Polar metabolites of mouse lateral-ventricle choroid plexus collected in the morning

The choroid plexus is a secretory epithelium in the brain ventricles that forms the blood–cerebrospinal fluid barrier and produces most of the cerebrospinal fluid. Lateral-ventricle choroid plexus was dissected from adult male CD-1 mice kept on a 12-hour light/dark cycle and collected at 9 a.m., during the animals' rest phase. Metabolites were extracted in 80% methanol and measured by targeted LC-MS aimed at central carbon metabolism, amino acids, nucleotides and energy cofactors.

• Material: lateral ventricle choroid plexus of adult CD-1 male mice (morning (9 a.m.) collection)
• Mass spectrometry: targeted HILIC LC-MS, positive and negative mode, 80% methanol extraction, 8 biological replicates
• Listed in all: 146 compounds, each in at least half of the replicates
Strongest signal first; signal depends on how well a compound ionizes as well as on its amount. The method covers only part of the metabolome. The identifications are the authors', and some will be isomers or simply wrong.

Phosphocholine; Creatine; CAR 2:0; Glutamine; Carnitine; Betaine; Ascorbic acid; Taurine; Aspartic acid; Lactic acid; Glutamic acid; Hypoxanthine; Proline; Arginine; Malic acid; Citric acid; Nicotinamide.
Inosine; Sarcosine or Alanine; Histidine; NAD+; Carnosine; Methionine; S-Adenosylmethionine; Adenine; Glutathione; CAR 4:0; Phosphoethanolamine; Creatinine; Lysine; GABA; Glutathione disulfide; 2-Hydroxyglutaric acid; Valine.
Leucine; myo-Inositol; Pantothenic acid; Tyrosine; Tryptophan; Threonine; Citrulline; Pipecolic acid; Choline; CAR 3:0; Glucose; Urocanic acid; Itaconic acid; N-Acetylaspartic acid; Xanthine; Succinic acid; Isoleucine.
CAR 5:0; Cytidine; Phenylalanine; Uric acid; N-Acetylglutamine; Fumaric acid; AMP; ATP; Glucose 6-phosphate; Anserine; Asymmetric dimethylarginine; Serine; ADP; UDP-hexose; Phosphocreatine; Hexose phosphate; Guanine.
3-Phosphoglyceric acid; IMP; Ornithine; Guanosine; cis-Aconitic acid; cAMP; Uracil; Allantoin; Dimethylglycine: detected in 4 of 8; Glyceric acid; Hydroxyproline or 5-Aminolevulinic acid; Phosphoenolpyruvic acid; Pseudouridine; 3-Hydroxybutyric acid; Methionine sulfoxide; N-Acetylserine; 2-Aminoadipic acid: detected in 7 of 8.
Acetyl-CoA; Guanidoacetic acid; S-Adenosylhomocysteine; CDP-choline; NADP+; DHAP; Argininosuccinic acid; NADH: detected in 7 of 8; 5'-Methylthioadenosine; Glycerol 3-phosphate; Orotic acid; GMP; Asparagine; Sedoheptulose 7-phosphate; Pyruvic acid; Deoxycytidine; Coenzyme A: detected in 7 of 8.
Homocitrulline; Serotonin; Glycine; N-Formylmethionine; UTP; UMP; GDP; N-Acetyllysine: detected in 4 of 8; Cystathionine; Ribose 5-phosphate or Ribulose 5-phosphate or 3-Methyllysine; Phosphoserine; UDP; N-Acetylmethionine; ADP-ribose; Saccharopine; Hypotaurine; N-Acetylglutamic acid: detected in 7 of 8.
2-Hydroxybutyric acid: detected in 6 of 8; GTP; Ureidosuccinic acid; Nicotinic acid: detected in 5 of 8; Pyridoxal: detected in 7 of 8; Kynurenic acid: detected in 7 of 8; N-Acetylphenylalanine; Uridine; NADPH: detected in 6 of 8; Cystine: detected in 7 of 8; 5-Hydroxyindoleacetic acid; CMP; Succinyl-CoA; Fructose 1,6-bisphosphate; 4-Aminobenzoic acid; Erythrose 4-phosphate; Xanthosine.
Homocysteine sulfinic acid; N-Acetylornithine: detected in 7 of 8; Glycineamide ribonucleotide; Quinolinic acid; CTP; 6-Phosphogluconic acid; Lipoic acid: detected in 6 of 8; CDP; AICAR; Cysteic acid: detected in 6 of 8.

Creatine and phosphocholine lead the list, followed by acetylcarnitine, glutamine and carnitine. Ascorbic acid is prominent, in line with the choroid plexus's role in moving vitamin C into cerebrospinal fluid. Because LC-MS response varies between compounds, the order across different metabolites only roughly reflects their relative amounts.